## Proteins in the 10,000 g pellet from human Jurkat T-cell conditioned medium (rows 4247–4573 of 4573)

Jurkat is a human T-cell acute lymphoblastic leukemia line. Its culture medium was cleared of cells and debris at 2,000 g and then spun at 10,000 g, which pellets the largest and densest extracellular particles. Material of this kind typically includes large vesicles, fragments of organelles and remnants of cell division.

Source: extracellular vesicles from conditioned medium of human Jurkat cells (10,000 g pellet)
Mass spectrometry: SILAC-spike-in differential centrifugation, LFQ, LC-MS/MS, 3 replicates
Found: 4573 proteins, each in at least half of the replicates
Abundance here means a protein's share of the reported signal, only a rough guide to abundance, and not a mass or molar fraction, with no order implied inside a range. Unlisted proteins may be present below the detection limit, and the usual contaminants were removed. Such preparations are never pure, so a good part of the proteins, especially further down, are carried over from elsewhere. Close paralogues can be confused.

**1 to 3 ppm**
AAAS – Aladin
ACBD5 – Acyl-CoA-binding domain-containing protein 5
ACOT8 – Acyl-coenzyme A thioesterase 8
AGPAT5 – 1-acyl-sn-glycerol-3-phosphate acyltransferase epsilon
AKAP8 – A-kinase anchor protein 8
ALDH1A2 – Retinal dehydrogenase 2
ALDH4A1 – Delta-1-pyrroline-5-carboxylate dehydrogenase, mitochondrial
ALG1 – Chitobiosyldiphosphodolichol beta-mannosyltransferase
ALG13 – UDP-N-acetylglucosamine transferase subunit ALG13
ALG5 – Dolichyl-phosphate beta-glucosyltransferase
ANKIB1 – Ankyrin repeat and IBR domain-containing protein 1
ANXA3 – Annexin A3
APAF1 – Apoptotic protease-activating factor 1
APH1B – Gamma-secretase subunit APH-1B
ARHGAP44 – Rho GTPase-activating protein 44
ARID2 – AT-rich interactive domain-containing protein 2
ARK2N – Protein ARK2N
ARL5A – ADP-ribosylation factor-like protein 5A
ARL6IP1 – ADP-ribosylation factor-like protein 6-interacting protein 1
ARMC9 – LisH domain-containing protein ARMC9
ASB1 – Ankyrin repeat and SOCS box protein 1
ATAD2 – ATPase family AAA domain-containing protein 2
ATF2 – Cyclic AMP-dependent transcription factor ATF-2
ATG4C – Cysteine protease ATG4C
ATP1A2 – Sodium/potassium-transporting ATPase subunit alpha-2
BACC1 – BPTF-associated chromatin complex component 1
BBS9 – Protein PTHB1
BNIP3 – BCL2/adenovirus E1B 19 kDa protein-interacting protein 3
BORCS5 – BLOC-1-related complex subunit 5
BPHL – Serine hydrolase BPHL
BPTF – Nucleosome-remodeling factor subunit BPTF
BSDC1 – BSD domain-containing protein 1
C1orf50 – Uncharacterized protein C1orf50
C7orf25 – UPF0415 protein C7orf25
CACHD1 – VWFA and cache domain-containing protein 1
CAND2 – Cullin-associated NEDD8-dissociated protein 2
CASC3 – Protein CASC3
CASP10 – Caspase-10
CBR3 – Carbonyl reductase [NADPH] 3
CBX8 – Chromobox protein homolog 8
CCDC28A – Coiled-coil domain-containing protein 28A
CCND3 – G1/S-specific cyclin-D3
CCNH – Cyclin-H
CDC37L1 – Hsp90 co-chaperone Cdc37-like 1
CDC40 – Pre-mRNA-processing factor 17
CDK18 – Cyclin-dependent kinase 18
CDK4 – Cyclin-dependent kinase 4
CDKN2AIPNL – CDKN2AIP N-terminal-like protein
CEP170 – Centrosomal protein of 170 kDa
CEP43 – Centrosomal protein 43
CHAMP1 – Chromosome alignment-maintaining phosphoprotein 1
CHTF18 – Chromosome transmission fidelity protein 18 homolog
CLASRP – CLK4-associating serine/arginine rich protein
CLCN6 – H(+)/Cl(-) exchange transporter 6
CLCN7 – H(+)/Cl(-) exchange transporter 7
COG1 – Conserved oligomeric Golgi complex subunit 1
CRADD – Death domain-containing protein CRADD
CTNNBIP1 – Beta-catenin-interacting protein 1
CTTNBP2NL – CTTNBP2 N-terminal-like protein
CTU2 – Cytoplasmic tRNA 2-thiolation protein 2
CYB5R1 – NADH-cytochrome b5 reductase 1
DCAF1 – DDB1- and CUL4-associated factor 1
DCAF13 – DDB1- and CUL4-associated factor 13
DCAKD – Dephospho-CoA kinase domain-containing protein
DCP2 – m7GpppN-mRNA hydrolase
DDHD1 – Phospholipase DDHD1
DDX31 – ATP-dependent DNA helicase DDX31
DERL1 – Derlin-1
DGLUCY – D-glutamate cyclase, mitochondrial
DGUOK – Deoxyguanosine kinase, mitochondrial
DHX40 – Probable ATP-dependent RNA helicase DHX40
DNAJC6 – Auxilin
DNM1 – Dynamin-1
DOP1B – Protein DOP1B
DPCD – Protein DPCD
DPH6 – Diphthine--ammonia ligase
DUS1L – tRNA-dihydrouridine(16/17) synthase [NAD(P)(+)]-like
DUS3L – tRNA-dihydrouridine(47) synthase [NAD(P)(+)]-like
ELOVL1 – Very long chain fatty acid elongase 1
EP300 – Histone acetyltransferase p300
EPHB6 – Ephrin type-B receptor 6
ERCC2 – General transcription and DNA repair factor IIH helicase subunit XPD
ERCC4 – DNA repair endonuclease XPF
FABP6 – Gastrotropin
FAM120B – Constitutive coactivator of peroxisome proliferator-activated receptor gamma
FAM177A1 – Protein FAM177A1
FAM3A – Protein FAM3A
FBH1 – F-box DNA helicase 1
FBXL17 – F-box/LRR-repeat protein 17
FBXO4 – F-box only protein 4
FBXW9 – F-box/WD repeat-containing protein 9
FGFR1OP2 – FGFR1 oncogene partner 2
FHL2 – Four and a half LIM domains protein 2
FHL3 – Four and a half LIM domains protein 3
FOXJ3 – Forkhead box protein J3
FOXP1 – Forkhead box protein P1
FRMD8/FRMD8P1 – FERM domain-containing protein 8
FYTTD1 – UAP56-interacting factor
GABPB1 – GA-binding protein subunit beta-1
GADD45GIP1 – Large ribosomal subunit protein mL64
GATAD2B – Transcriptional repressor p66-beta
GATB – Glutamyl-tRNA(Gln) amidotransferase subunit B, mitochondrial
GEN1 – Flap endonuclease GEN homolog 1
GIMAP1 – GTPase IMAP family member 1
GK5 – Glycerol kinase 5
GNL2 – Nucleolar GTP-binding protein 2
GPALPP1 – GPALPP motifs-containing protein 1
GPATCH8 – G patch domain-containing protein 8
GPN2 – GPN-loop GTPase 2
GPR84 – G-protein coupled receptor 84
GSTM4 – Glutathione S-transferase Mu 4
GZMA – Granzyme A
HARS2 – Histidine--tRNA ligase, mitochondrial
HAUS7 – HAUS augmin-like complex subunit 7
HMCES – Abasic site processing protein HMCES
IFIH1 – Interferon-induced helicase C domain-containing protein 1
INTS11 – Integrator complex subunit 11
INTS8 – Integrator complex subunit 8
IPO13 – Importin-13
KANK2 – KN motif and ankyrin repeat domain-containing protein 2
KAT8 – Histone acetyltransferase KAT8
KBTBD2 – Kelch repeat and BTB domain-containing protein 2
KBTBD8 – Kelch repeat and BTB domain-containing protein 8
KEAP1 – Kelch-like ECH-associated protein 1
KIFAP3 – Kinesin-associated protein 3
LAGE3 – EKC/KEOPS complex subunit LAGE3
LDLRAD4 – Low-density lipoprotein receptor class A domain-containing protein 4
LIPA – Lysosomal acid lipase/cholesteryl ester hydrolase
MAK16 – Protein MAK16 homolog
MAN1A2 – Mannosyl-oligosaccharide 1,2-alpha-mannosidase IB
MARCHF7 – E3 ubiquitin-protein ligase MARCHF7
MAST3 – Microtubule-associated serine/threonine-protein kinase 3
MCAT – Malonyl-CoA-acyl carrier protein transacylase, mitochondrial
MEAF6 – Chromatin modification-related protein MEAF6
MECR – Enoyl-[acyl-carrier-protein] reductase, mitochondrial
MED1 – Mediator of RNA polymerase II transcription subunit 1
MED14 – Mediator of RNA polymerase II transcription subunit 14
MERTK – Tyrosine-protein kinase Mer
METTL18 – Histidine protein methyltransferase 1 homolog
MFAP1 – Microfibrillar-associated protein 1
MON1B – Vacuolar fusion protein MON1 homolog B
MRPL14 – Large ribosomal subunit protein uL14m
MRPL20 – Large ribosomal subunit protein bL20m
MRPL32 – Large ribosomal subunit protein bL32m
MRPL33 – Large ribosomal subunit protein bL33m
MRPL44 – Large ribosomal subunit protein mL44
MRPS18B – Small ribosomal subunit protein mS40
MRPS24 – Small ribosomal subunit protein uS3m
MRPS33 – Small ribosomal subunit protein mS33
MTIF2 – Translation initiation factor IF-2, mitochondrial
MYO7B – Unconventional myosin-VIIb
MZT1 – Mitotic-spindle organizing protein 1
NADK – NAD kinase
NAF1 – H/ACA ribonucleoprotein complex non-core subunit NAF1
NAT1 – Arylamine N-acetyltransferase 1
NCALD – Neurocalcin-delta
NCBP3 – Nuclear cap-binding protein subunit 3
NCEH1 – Neutral cholesterol ester hydrolase 1
NCR3LG1 – Natural cytotoxicity triggering receptor 3 ligand 1
NDUFAF3 – NADH dehydrogenase [ubiquinone] 1 alpha subcomplex assembly factor 3
NDUFB4 – NADH dehydrogenase [ubiquinone] 1 beta subcomplex subunit 4
NDUFB5 – NADH dehydrogenase [ubiquinone] 1 beta subcomplex subunit 5, mitochondrial
NDUFB7 – NADH dehydrogenase [ubiquinone] 1 beta subcomplex subunit 7
NECTIN3 – Nectin-3
NFXL1 – NF-X1-type zinc finger protein NFXL1
NOL9 – Polynucleotide 5'-hydroxyl-kinase NOL9
NRBF2 – Nuclear receptor-binding factor 2
NSUN6 – tRNA (cytosine(72)-C(5))-methyltransferase NSUN6
NT5DC2 – 5'-nucleotidase domain-containing protein 2
NUDT9 – ADP-ribose pyrophosphatase, mitochondrial
NVL – Nuclear valosin-containing protein-like
OGFR – Opioid growth factor receptor
ORMDL1 – ORM1-like protein 1
PACSIN1 – Protein kinase C and casein kinase substrate in neurons protein 1
PANK2 – Pantothenate kinase 2, mitochondrial
PARP4 – Protein mono-ADP-ribosyltransferase PARP4
PBXIP1 – Pre-B-cell leukemia transcription factor-interacting protein 1
PCF11 – Pre-mRNA cleavage complex 2 protein Pcf11
PCNX3 – Pecanex-like protein 3
PEAK1 – Inactive tyrosine-protein kinase PEAK1
PEX3 – Peroxisomal biogenesis factor 3
PFKFB4 – 6-phosphofructo-2-kinase/fructose-2,6-bisphosphatase 4
PGK2 – Phosphoglycerate kinase 2
PGM3 – Phosphoacetylglucosamine mutase
PHLDA3 – Pleckstrin homology-like domain family A member 3
PI4KB – Phosphatidylinositol 4-kinase beta
PIP4P1 – Type 1 phosphatidylinositol 4,5-bisphosphate 4-phosphatase
PLCL1 – Inactive phospholipase C-like protein 1
PLXNB1 – Plexin-B1
PNMA2 – Paraneoplastic antigen Ma2
PNPLA8 – Calcium-independent phospholipase A2-gamma
POLA1 – DNA polymerase alpha catalytic subunit
PPP1R16A – Protein phosphatase 1 regulatory subunit 16A
PPP4R3B – Serine/threonine-protein phosphatase 4 regulatory subunit 3B
PRKAG2 – 5'-AMP-activated protein kinase subunit gamma-2
PTGES2 – Prostaglandin E synthase 2
PTTG1IP – Pituitary tumor-transforming gene 1 protein-interacting protein
PXK – PX domain-containing protein kinase-like protein
R3HCC1 – R3H and coiled-coil domain-containing protein 1
RAB12 – Ras-related protein Rab-12
RAB24 – Ras-related protein Rab-24
RAB3A – Ras-related protein Rab-3A
RAB3IP – Rab-3A-interacting protein
RABAC1 – Prenylated Rab acceptor protein 1
RAMAC – RNA guanine-N7 methyltransferase activating subunit
RANBP10 – Ran-binding protein 10
RBM23 – Probable RNA-binding protein 23
RBM27 – RNA-binding protein 27
RBM7 – RNA-binding protein 7
RBPJ – Recombining binding protein suppressor of hairless
RCAN1 – Calcipressin-1
RCCD1 – RCC1 domain-containing protein 1
RCE1 – CAAX prenyl protease 2
RFLNB – Refilin-B
RNASET2 – Ribonuclease T2
RNF11 – RING finger protein 11
RRP15 – RRP15-like protein
RTN4R – Reticulon-4 receptor
RUBCN – Run domain Beclin-1-interacting and cysteine-rich domain-containing protein
SAPCD2 – Suppressor APC domain-containing protein 2
SCAI – Protein SCAI
SCCPDH – Saccharopine dehydrogenase-like oxidoreductase
SDC4 – Syndecan-4
SEC22A – Vesicle-trafficking protein SEC22a
SELENOF – Selenoprotein F
SEPHS2 – Selenide, water dikinase 2
SEPTIN5 – Septin-5
SETX – Probable helicase senataxin
SFT2D3 – Vesicle transport protein SFT2C
SIGIRR – Single Ig IL-1-related receptor
SINHCAF – SIN3-HDAC complex-associated factor
SIPA1L3 – Signal-induced proliferation-associated 1-like protein 3
SIRT5 – NAD-dependent protein deacylase sirtuin-5, mitochondrial
SLAIN2 – SLAIN motif-containing protein 2
SLC25A22 – Mitochondrial glutamate carrier 1
SLC25A4 – ADP/ATP translocase 1
SLC45A4 – Solute carrier family 45 member 4
SMCR8 – Guanine nucleotide exchange protein SMCR8
SMIM12 – Small integral membrane protein 12
SNRNP27 – U4/U6.U5 small nuclear ribonucleoprotein 27 kDa protein
SNX4 – Sorting nexin-4
SOS1 – Son of sevenless homolog 1
SPACA9 – Sperm acrosome-associated protein 9
SPAST – Spastin
SPATA33 – Spermatogenesis-associated protein 33
SPRY2 – Protein sprouty homolog 2
SPTLC2 – Serine palmitoyltransferase 2
SQOR – Sulfide:quinone oxidoreductase, mitochondrial
SSH1 – Protein phosphatase Slingshot homolog 1
STEEP1 – STING ER exit protein
STK11IP – Serine/threonine-protein kinase 11-interacting protein
STK33 – Serine/threonine-protein kinase 33
STRADA – STE20-related kinase adapter protein alpha
SYTL1 – Synaptotagmin-like protein 1
TATDN3 – Deoxyribonuclease TATDN3
TLE4 – Transducin-like enhancer protein 4
TMBIM6 – Bax inhibitor 1
TMEM214 – Transmembrane protein 214
TMEM243 – Transmembrane protein 243
TNFRSF1A – Tumor necrosis factor receptor superfamily member 1A
TOM1L1 – TOM1-like protein 1
TOR3A – Torsin-3A
TRIM4 – E3 ubiquitin-protein ligase TRIM4
TRIM56 – E3 ubiquitin-protein ligase TRIM56
TRMT11 – tRNA (guanine(10)-N(2))-methyltransferase TRMT11
TSTD2 – Thiosulfate sulfurtransferase/rhodanese-like domain-containing protein 2
TTI2 – TELO2-interacting protein 2
TUBGCP6 – Gamma-tubulin complex component 6
TUT7 – Terminal uridylyltransferase 7
TVP23C/TVP23B – Golgi apparatus membrane protein TVP23 homolog C
UAP1L1 – UDP-N-acetylhexosamine pyrophosphorylase-like protein 1
UBAP1 – Ubiquitin-associated protein 1
UBE2E2/UBE2E3 – Ubiquitin-conjugating enzyme E2 E2
UBE2Q1 – Ubiquitin-conjugating enzyme E2 Q1
UHRF2 – E3 ubiquitin-protein ligase UHRF2
UNC13D – Protein unc-13 homolog D
URB1 – Nucleolar pre-ribosomal-associated protein 1
URB2 – Unhealthy ribosome biogenesis protein 2 homolog
VCPKMT – Protein N-lysine methyltransferase METTL21D
VPS37C – Vacuolar protein sorting-associated protein 37C
VRK3 – Serine/threonine-protein kinase VRK3
VWA8 – von Willebrand factor A domain-containing protein 8
WDR45 – WD repeat domain phosphoinositide-interacting protein 4
WDR74 – WD repeat-containing protein 74
WDTC1 – WD and tetratricopeptide repeats protein 1
YDJC – Carbohydrate deacetylase
ZBTB8OS – Protein archease
ZMYM3 – Zinc finger MYM-type protein 3
ZNF451 – E3 SUMO-protein ligase ZNF451
ZNHIT3 – Zinc finger HIT domain-containing protein 3

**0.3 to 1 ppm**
ACTR5 – Actin-related protein 5
ANKS6 – Ankyrin repeat and SAM domain-containing protein 6
ATAT1 – Alpha-tubulin N-acetyltransferase 1
C9orf72 – Guanine nucleotide exchange factor C9orf72
CHD2 – Chromodomain-helicase-DNA-binding protein 2
CHD8 – Chromodomain-helicase-DNA-binding protein 8
DYM – Dymeclin
FBXL18 – F-box/LRR-repeat protein 18
FUT8 – Alpha-(1,6)-fucosyltransferase
GATC – Glutamyl-tRNA(Gln) amidotransferase subunit C, mitochondrial
GCFC2 – Intron Large complex component GCFC2
GFOD2 – Glucose-fructose oxidoreductase domain-containing protein 2
HACL1 – 2-hydroxyacyl-CoA lyase 1
INTS12 – Integrator complex subunit 12
INTS6 – Integrator complex subunit 6
LDLRAP1 – Low density lipoprotein receptor adapter protein 1
MAGEA4 – Melanoma-associated antigen 4
MBNL3 – Muscleblind-like protein 3
MTERF3 – Transcription termination factor 3, mitochondrial
MTURN – Maturin
NFATC2IP – NFATC2-interacting protein
NR3C1 – Glucocorticoid receptor
PANK3 – Pantothenate kinase 3
PARP16 – Protein mono-ADP-ribosyltransferase PARP16
PDE8A – High affinity cAMP-specific and IBMX-insensitive 3',5'-cyclic phosphodiesterase 8A
PELI1 – E3 ubiquitin-protein ligase pellino homolog 1
RHOT2 – Mitochondrial Rho GTPase 2
RHPN2 – Rhophilin-2
RPP40 – Ribonuclease P protein subunit p40
SAFB2 – Scaffold attachment factor B2
SLC25A12 – Electrogenic aspartate/glutamate antiporter SLC25A12, mitochondrial
TAB3 – TGF-beta-activated kinase 1 and MAP3K7-binding protein 3
TAF4 – Transcription initiation factor TFIID subunit 4
TBC1D20 – TBC1 domain family member 20
TINF2 – TERF1-interacting nuclear factor 2
TRPM7 – Transient receptor potential cation channel subfamily M member 7
ZFPL1 – Zinc finger protein-like 1